Title: TG 14:0_18:1_14:0

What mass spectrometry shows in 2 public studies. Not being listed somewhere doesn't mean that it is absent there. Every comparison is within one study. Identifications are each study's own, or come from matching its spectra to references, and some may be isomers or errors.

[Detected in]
- lung (Mus musculus) | 1 study
- lung (Mus musculus with Mycobacterium tuberculosis) | 1 study

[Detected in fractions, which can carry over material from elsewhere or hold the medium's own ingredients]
- egg, lipid extract (Apis mellifera) | 1 study